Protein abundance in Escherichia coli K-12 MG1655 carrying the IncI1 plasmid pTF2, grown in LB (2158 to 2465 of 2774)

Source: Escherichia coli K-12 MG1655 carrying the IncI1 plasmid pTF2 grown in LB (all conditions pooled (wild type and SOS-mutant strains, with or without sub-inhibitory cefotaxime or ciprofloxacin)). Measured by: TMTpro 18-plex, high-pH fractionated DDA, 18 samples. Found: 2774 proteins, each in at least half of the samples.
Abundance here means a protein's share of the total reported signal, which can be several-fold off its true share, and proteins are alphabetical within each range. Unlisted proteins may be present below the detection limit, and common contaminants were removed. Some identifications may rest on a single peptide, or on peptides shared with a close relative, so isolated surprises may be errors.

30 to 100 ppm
gene	accession	name
aaeR	lcl[1880]	DNA-binding transcriptional activator AaeR
abgA	lcl[2505]	p-aminobenzoyl-glutamate hydrolase subunit A
acrD	lcl[1769]	multidrug efflux pump RND permease AcrD
aes	lcl[1738]	acetylesterase
alkA	lcl[1899]	DNA-3-methyladenine glycosylase 2
argB	lcl[1761]	acetylglutamate kinase
artQ	lcl[2280]	L-arginine ABC transporter membrane subunit ArtQ
astB	lcl[1870]	N-succinylarginine dihydrolase
betA	lcl[2050]	choline dehydrogenase
bssR	lcl[2338]	regulator of biofilm formation
btsS	lcl[1357]	high-affinity pyruvate receptor
ccmA	lcl[2021]	cytochrome c maturation protein A
ccmF	lcl[2349]	holocytochrome c synthase CcmF component
ccmH	lcl[1895]	holocytochrome c synthase CcmH component
cdh	lcl[1892]	CDP-diacylglycerol diphosphatase
clpS	lcl[2350]	specificity factor for ClpA-ClpP chaperone-protease complex
creC	lcl[2513]	sensory histidine kinase CreC
cusS	lcl[1491]	sensor histidine kinase CusS
cybB	lcl[2609]	superoxide oxidase
dedA	lcl[2423]	DedA family protein DedA
dgcM	lcl[1458]	diguanylate cyclase DgcM
dgkA	lcl[2477]	diacylglycerol kinase
diaA	lcl[1578]	DnaA initiator-associating protein DiaA
emtA	lcl[1996]	lytic murein transglycosylase E
feoA	lcl[2448]	ferrous iron transport protein A
folK	lcl[1982]	2-amino-4-hydroxy-6-hydroxymethyldihydropteridine diphosphokinase
folM	lcl[2037]	dihydromonapterin reductase
fsaB	lcl[2025]	fructose-6-phosphate aldolase 2
gadW	lcl[2205]	DNA-binding transcriptional dual regulator GadW
glrK	lcl[1760]	histidine kinase GlrK
gltP	lcl[1993]	glutamate/aspartate : H(+) symporter GltP
glxR	lcl[2181]	tartronate semialdehyde reductase 2
gntP	lcl[2410]	fructuronate transporter
hemA	lcl[1874]	glutamyl-tRNA reductase
hha	lcl[2135]	hemolysin expression-modulating protein Hha
holD	lcl[2016]	DNA polymerase III subunit psi
hprS	lcl[2348]	sensor histidine kinase HprS
hyaC	lcl[2288]	hydrogenase 1 cytochrome b subunit
hybB	lcl[2414]	hydrogenase 2 membrane subunit
ilvH	lcl[1900]	acetolactate synthase/acetohydroxybutanoate synthase, regulatory subunit
ilvI	lcl[2065]	acetolactate synthase/acetohydroxybutanoate synthase, catalytic subunit
iscR	lcl[2013]	DNA-binding transcriptional dual regulator IscR
lcl[1852]	lcl[1852]	conjugal transfer protein TraE
lcl[2202]	lcl[2202]	hypothetical protein
lcl[2305]	lcl[2305]	hypothetical protein
lcl[2310]	lcl[2310]	conjugal transfer protein
lcl[2340]	lcl[2340]	type II secretion system F family protein
lgt	lcl[2264]	phosphatidylglycerol--prolipoprotein diacylglyceryl transferase
lsrG	lcl[2003]	(4S)-4-hydroxy-5-phosphonooxypentane-2,3-dione isomerase
macB	lcl[1624]	ABC-type tripartite efflux pump ATP binding/membrane subunit
malZ	lcl[1626]	maltodextrin glucosidase
marR	lcl[2189]	DNA-binding transcriptional repressor MarR
mdlB	lcl[1741]	ABC transporter family protein MdlB
melR	lcl[2303]	DNA-binding transcriptional dual regulator MelR
mhpF	lcl[2676]	acetaldehyde dehydrogenase (acetylating) MhpF
mliC	lcl[2127]	inhibitor of c-type lysozyme, putative lipoprotein
mmuM	lcl[1721]	homocysteine S-methyltransferase
mocA	lcl[2569]	molybdenum cofactor cytidylyltransferase
modF	lcl[1598]	ABC family protein ModF
mrdB	lcl[2194]	peptidoglycan glycosyltransferase MrdB
nanT	lcl[2183]	N-acetylneuraminate:H(+) symporter
napC	lcl[2441]	periplasmic nitrate reductase cytochrome c protein
napH	lcl[2436]	ferredoxin-type protein NapH
narQ	lcl[1916]	sensor histidine kinase NarQ
narW	lcl[2296]	NarW, putative private chaperone for NarZ nitrate reductase subunit
nuoK	lcl[2526]	NADH:quinone oxidoreductase subunit K
nuoN	lcl[2291]	NADH:quinone oxidoreductase subunit N
paaK	lcl[1915]	phenylacetate-CoA ligase
paaY	lcl[1617]	2-hydroxycyclohepta-1,4,6-triene-1-carboxyl-CoA thioesterase
panF	lcl[2409]	pantothenate:Na(+) symporter
phnO	lcl[2301]	aminoalkylphosphonate N-acetyltransferase
pyrS	lcl[2659]	sensor histidine kinase PyrS
qseG	lcl[2001]	outer membrane lipoprotein QseG
recJ	lcl[880]	ssDNA-specific exonuclease RecJ
recX	lcl[2017]	RecA inhibitor RecX
rffC	lcl[2169]	
rnm	lcl[2368]	
rssA	lcl[1753]	putative patatin-like phospholipase RssA
rsxG	lcl[2294]	
thiD	lcl[2005]	bifunctional hydroxymethylpyrimidine kinase/phosphomethylpyrimidine kinase
thiK	lcl[2375]	thiamine kinase
ulaC	lcl[2218]	L-ascorbate specific PTS enzyme IIA component
viaA	lcl[2062]	protein ViaA
waaZ	lcl[2048]	lipopolysaccharide core biosynthesis protein WaaZ
yaiA	lcl[2289]	protein YaiA
yajI	lcl[2336]	putative lipoprotein YajI
ybbA	lcl[1911]	putative ABC transporter ATP-binding protein YbbA
ybdL	lcl[2363]	methionine transaminase
ybjN	lcl[2412]	protein YbjN
ybjQ	lcl[2185]	putative heavy metal binding protein YbjQ
yccS	lcl[2040]	putative transporter YccS
ycgN	lcl[1865]	putative metal-chelating domain-containing protein YcgN
ydhJ	lcl[1861]	putative membrane fusion protein YdhJ
ydiK	lcl[2561]	putative transporter YdiK
ydjL	lcl[1742]	putative zinc-binding dehydrogenase YdjL
yebO	lcl[2268]	uncharacterized protein YebO
yedI	lcl[1707]	DUF808 domain-containing inner membrane protein YedI
yedK	lcl[1905]	genome maintenance protein
yehX	lcl[1587]	glycine betaine ABC transporter ATP binding subunit YehX
yfaZ	lcl[2273]	putative porin YfaZ
yfeW	lcl[2452]	penicillin binding protein 4B
yfgJ	lcl[2432]	zinc ribbon domain-containing protein YfgJ
yfhL	lcl[2418]	putative 4Fe-4S cluster-containing protein YfhL
ygaV	lcl[2150]	putative DNA-binding transcriptional regulator YgaV
ygbM	lcl[2064]	putative 2-oxo-tetronate isomerase YgbM
ygjH	lcl[2173]	putative tRNA-binding protein YgjH
yhaH	lcl[2405]	putative inner membrane protein
yheV	lcl[2560]	DUF2387 domain-containing protein YheV
yhgE	lcl[2207]	putative transport protein YhgE
yhhM	lcl[1840]	DUF2500 domain-containing protein YhhM
yiaU	lcl[2215]	putative DNA-binding transcriptional regulator YiaU
yijO	lcl[2197]	putative DNA-binding transcriptional regulator YijO
ynaI	lcl[1609]	small conductance mechanosensitive channel YnaI
yncG	lcl[2502]	putative glutathione S-transferase YncG
yniB	lcl[2445]	uncharacterized protein YniB
yqiA	lcl[2743]	esterase YqiA
yqjE	lcl[2393]	inner membrane protein YqjE
yrdB	lcl[2582]	DUF1488 domain-containing protein YrdB
ytfJ	lcl[1848]	PF09695 family protein YtfJ

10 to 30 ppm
gene_name	accession	name
araC	lcl[2222]	DNA-binding transcriptional dual regulator AraC
arfB	lcl[2362]	peptidyl-tRNA hydrolase, ribosome rescue factor
argC	lcl[2366]	N-acetylglutamylphosphate reductase
argI	lcl[2472]	ornithine carbamoyltransferase ArgI
arnB	lcl[1896]	UDP-4-amino-4-deoxy-L-arabinose aminotransferase
aroL	lcl[1986]	shikimate kinase 2
aroM	lcl[2051]	protein AroM
astE	lcl[2216]	succinylglutamate desuccinylase
atoS	lcl[2311]	sensor histidine kinase AtoS
atpE	lcl[2550]	ATP synthase Fo complex subunit c
bacA	lcl[2730]	undecaprenyl pyrophosphate phosphatase
bcsB	lcl[1904]	cellulose synthase periplasmic subunit
betT	lcl[2529]	choline:H(+) symporter
bhsA	lcl[2760]	DUF1471 domain-containing multiple stress resistance outer membrane protein BhsA
bioB	lcl[1902]	biotin synthase
btuF	lcl[2056]	vitamin B12 ABC transporter periplasmic binding protein
caiA	lcl[2606]	crotonobetainyl-CoA reductase
cedA	lcl[2535]	cell division modulator
cobS	lcl[2219]	cobalamin 5'-phosphate synthase
creB	lcl[2059]	DNA-binding transcriptional regulator CreB
cspI	lcl[2541]	cold shock-like protein CspI
cynR	lcl[2325]	DNA-binding transcriptional dual regulator CynR
cysD	lcl[2224]	sulfate adenylyltransferase subunit 2
cyuA	lcl[2640]	putative L-cysteine desulfidase CyuA
cyuP	lcl[2484]	cysteine detoxification protein CyuP
dinI	lcl[2121]	DNA damage-inducible protein I
dmlR	lcl[1890]	DNA-binding transcriptional regulator DmlR
dsbB	lcl[2403]	protein thiol:quinone oxidoreductase DsbB
dsdX	lcl[2433]	D-serine transporter
ebgC	lcl[2370]	DUF386 domain-containing evolved beta-D-galactosidase subunit beta
entA	lcl[1893]	2,3-dihydro-2,3-dihydroxybenzoate dehydrogenase
entF	lcl[2060]	apo-serine activating enzyme
epmC	lcl[2277]	EF-P-Lys34 hydroxylase
eutQ	lcl[2295]	putative ethanolamine utilization acetate kinase EutQ
exbD	lcl[2213]	Ton complex subunit ExbD
fau	lcl[2293]	putative 5-formyltetrahydrofolate cyclo-ligase
feoB	lcl[2372]	Fe(2(+)) transporter FeoB
fepB	lcl[2605]	ferric enterobactin ABC transporter periplasmic binding protein
fhlA	lcl[1373]	DNA-binding transcriptional activator FhlA
fhuC	lcl[1493]	iron(III) hydroxamate ABC transporter ATP binding subunit
fimC	lcl[2491]	type 1 fimbriae periplasmic chaperone
flgM	lcl[2342]	anti-sigma factor for FliA (sigma(28))
ftsB	lcl[2186]	cell division protein FtsB
glpE	lcl[2460]	thiosulfate sulfurtransferase GlpE
gluQ	lcl[2346]	glutamyl-Q tRNA(Asp) synthetase
gntT	lcl[2004]	high-affinity gluconate transporter
hslR	lcl[2161]	heat shock protein Hsp15
hybE	lcl[2143]	hydrogenase 2-specific chaperone
hybF	lcl[2329]	hydrogenase maturation protein HybF
hycH	lcl[2734]	formate hydrogenlyase assembly protein
idnD	lcl[2378]	L-idonate 5-dehydrogenase
insE1	lcl[2500]	IS3 element protein InsE
insG	lcl[2057]	IS4 family putative transposase
insL1	lcl[2032]	IS186/IS421 family transposase
kbaZ	lcl[2304]	putative tagatose-1,6-bisphosphate aldolase 1 chaperone
kgtP	lcl[2451]	alpha-ketoglutarate:H(+) symporter
lapA	lcl[2715]	lipopolysaccharide assembly protein A
lcl[1877]	lcl[1877]	phospholipase D family protein
lcl[2076]	lcl[2076]	IS66-like element ISEc23 family transposase
lcl[2334]	lcl[2334]	site-specific integrase
lcl[2595]	lcl[2595]	hypothetical protein
lhr	lcl[1764]	ATP-dependent helicase Lhr
lit	lcl[2465]	cell death peptidase Lit
lysR	lcl[2034]	DNA-binding transcriptional dual regulator LysR
malX	lcl[2501]	PTS enzyme IIBC component MalX
manY	lcl[2714]	mannose-specific PTS enzyme IIC component
mazE	lcl[2045]	antitoxin of the MazF-MazE toxin-antitoxin system MazE
menH	lcl[2312]	2-succinyl-6-hydroxy-2,4-cyclohexadiene-1-carboxylate synthase
metA	lcl[2444]	homoserine O-succinyltransferase
metI	lcl[2426]	L-methionine/D-methionine ABC transporter membrane subunit
mobA	lcl[2319]	molybdenum cofactor guanylyltransferase
mobB	lcl[2525]	molybdopterin-guanine dinucleotide biosynthesis adaptor protein
mraY	lcl[2269]	phospho-N-acetylmuramoyl-pentapeptide-transferase
mtlR	lcl[2467]	transcriptional repressor MtlR
murJ	lcl[1891]	lipid II flippase MurJ
murP	lcl[2428]	N-acetylmuramic acid-specific PTS enzyme IICB component/anhydro-N-acetylmuramic acid transporter
mutT	lcl[2190]	8-oxo-dGTP diphosphatase
nanC	lcl[2496]	N-acetylneuraminate outer membrane channel
narV	lcl[2485]	nitrate reductase Z subunit gamma
nemR	lcl[2151]	DNA-binding transcriptional repressor NemR
nikD	lcl[2331]	Ni(2(+)) ABC transporter ATP binding subunit NikD
nimR	lcl[2493]	DNA-binding transcriptional repressor NimR
norR	lcl[1767]	DNA-binding transcriptional dual regulator NorR
npr	lcl[2740]	phosphorelay protein NPr
nrfC	lcl[2489]	putative menaquinol-cytochrome c reductase 4Fe-4S subunit
nudB	lcl[2425]	dihydroneopterin triphosphate diphosphatase
nuoL	lcl[1979]	NADH:quinone oxidoreductase subunit L
nuoM	lcl[2435]	NADH:quinone oxidoreductase subunit M
paoB	lcl[2480]	aldehyde dehydrogenase, FAD-binding subunit
pbpG	lcl[2710]	peptidoglycan DD-endopeptidase PbpG
pdeL	lcl[2182]	DNA-binding transcriptional regulator/c-di-GMP phosphodiesterase PdeL
potB	lcl[2036]	spermidine preferential ABC transporter membrane subunit PotB
potC	lcl[2379]	spermidine preferential ABC transporter membrane subunit PotC
pptA	lcl[2615]	tautomerase PptA
proY	lcl[2724]	putative transporter ProY
psiB	lcl[2356]	conjugation system SOS inhibitor PsiB
pspB	lcl[2556]	phage shock protein B
ptsA	lcl[1500]	putative PTS multiphosphoryl transfer protein PtsA
putP	lcl[2140]	proline:Na(+) symporter
qseC	lcl[2231]	sensor histidine kinase QseC
queG	lcl[2029]	epoxyqueuosine reductase
racC	lcl[2735]	protein RacC
rcdB	lcl[2376]	putative DNA-binding transcriptional regulator YhjC
rcnR	lcl[2416]	DNA-binding transcriptional repressor RcnR
recE	lcl[2206]	exonuclease VIII, ds DNA exonuclease, 5' --> 3' specific
recF	lcl[2385]	recombination mediator protein RecF
rfe	lcl[2272]	UDP-N-acetylglucosamine--undecaprenyl-phosphate N-acetylglucosaminephosphotransferase
rlmA	lcl[1886]	23S rRNA m(1)G745 methyltransferase
rsxE	lcl[2421]	
sapC	lcl[2447]	putrescine ABC exporter membrane protein SapC
sdhD	lcl[2395]	succinate:quinone oxidoreductase, membrane protein SdhD
selO	lcl[1484]	protein adenylyltransferase SelO
slyX	lcl[2267]	protein SlyX
tag	lcl[2520]	3-methyl-adenine DNA glycosylase I, constitutive
tdcD	lcl[1901]	propionate kinase
thiM	lcl[2438]	hydroxyethylthiazole kinase
thiQ	lcl[2322]	thiamine ABC transporter ATP binding subunit
torZ	lcl[2542]	trimethylamine N-oxide reductase 2
traX	lcl[2203]	IncI1-type conjugal transfer protein TraX
treR	lcl[1733]	DNA-binding transcriptional repressor TreR
trkH	lcl[2649]	K(+) transporter TrkH
ttdR	lcl[2364]	DNA-binding transcriptional activator Dan
tusE	lcl[2113]	sulfur transfer protein TusE
tyrP	lcl[2446]	tyrosine:H(+) symporter
ubiA	lcl[2318]	4-hydroxybenzoate octaprenyltransferase
ubiV	lcl[2038]	ubiquinone biosynthesis protein UbiV
uspB	lcl[2507]	universal stress protein B
xdhC	lcl[2454]	putative xanthine dehydrogenase iron-sulfur-binding subunit XdhC
xerD	lcl[1446]	site-specific recombinase
yabI	lcl[2616]	DedA family protein YabI
yafO	lcl[2449]	ribosome-dependent mRNA interferase toxin YafO
yafS	lcl[2532]	putative S-adenosyl-L-methionine-dependent methyltransferase
ybaT	lcl[2241]	putative transporter YbaT
ybdD	lcl[2495]	PF04328 family protein YbdD
ybhS	lcl[2167]	ABC exporter membrane subunit YbhS
yciC	lcl[2299]	putative inner membrane protein
yciU	lcl[2424]	DUF440 domain-containing protein YciU
ydbL	lcl[2628]	DUF1318 domain-containing protein YdbL
ydcI	lcl[1857]	DNA-binding transcriptional dual regulator YdcI
ydcR	lcl[2430]	fused putative DNA-binding transcriptional regulator/putative aminotransferase YdcR
yddM	lcl[2596]	DNA-binding transcriptional regulator YddM
ydjH	lcl[2223]	L-glycero-L-galacto-octuluronate kinase
ydjJ	lcl[2383]	putative zinc-binding dehydrogenase YdjJ
yebY	lcl[2565]	DUF2511 domain-containing protein YebY
yecE	lcl[2196]	DUF72 domain-containing protein YecE
yejG	lcl[2442]	protein YejG
yfbV	lcl[2468]	PF04217 family membrane protein YfbV
yfdC	lcl[2274]	inner membrane protein YfdC
yfeR	lcl[2357]	putative DNA-binding transcriptional regulator YfeR
yfgG	lcl[2672]	nickel/cobalt stress response protein YfgG
yfhH	lcl[2162]	putative DNA-binding transcriptional regulator YfhH
yfiC	lcl[2061]	tRNA m(6)A37 methyltransferase
yfiL	lcl[2683]	DUF2799 domain-containing lipoprotein YfiL
yfjF	lcl[2270]	putative component of the Rsx system
ygdR	lcl[2721]	DUF903 domain-containing lipoprotein YgdR
ygfX	lcl[2619]	protein YgfX
yhaK	lcl[2188]	bicupin-related protein
yhbP	lcl[2200]	putative FMN binding protein YhbP
yhcC	lcl[2481]	radical SAM family oxidoreductase YhcC
yheT	lcl[2053]	putative hydrolase YheT
yhhJ	lcl[2323]	ABC transporter family protein YhhJ
yhhT	lcl[2509]	putative transporter YhhT
yhhY	lcl[1737]	N-acetyltransferase YhhY
yiaK	lcl[2381]	2,3-diketo-L-gulonate reductase
yicI	lcl[2523]	alpha-D-xyloside xylohydrolase
yigI	lcl[2199]	putative thioesterase YigI
yihL	lcl[2026]	putative DNA-binding transcriptional regulator YihL
yjaB	lcl[2164]	peptidyl-lysine N-acetyltransferase YjaB
yjaH	lcl[2462]	DUF1481 domain-containing protein YjaH
yjbB	lcl[2282]	putative inorganic phosphate export protein YjbB
yjcE	lcl[2337]	putative transporter YjcE
yjjX	lcl[2144]	inosine/xanthosine triphosphatase
ykgM	lcl[2335]	50S ribosomal subunit protein L31B
yliI	lcl[2458]	aldose sugar dehydrogenase YliI
ymgA	lcl[2626]	putative two-component system connector protein YmgA
ymgG	lcl[2324]	PF13436 family protein YmgG
ymjA	lcl[2292]	DUF2543 domain-containing protein YmjA
ynaE	lcl[2139]	uncharacterized protein YnaE
yneJ	lcl[2636]	putative DNA-binding transcriptional regulator YneJ
ynjD	lcl[2511]	putative ABC transporter ATP-binding protein YnjD
yoaE	lcl[2153]	TerC family inner membrane protein YoaE
ypeA	lcl[2000]	putative acetyltransferase YpeA
yphH	lcl[2058]	putative DNA-binding transcriptional regulator, NAGC-like
yqgF	lcl[2043]	ribonuclease H-like domain-containing nuclease
yqhC	lcl[1768]	DNA-binding transcriptional activator YqhC
yraQ	lcl[2753]	permease family protein YraQ
yrdD	lcl[2297]	putative DNA topoisomerase
yrfG	lcl[1884]	purine nucleotidase
zupT	lcl[2687]	divalent metal ion transporter ZupT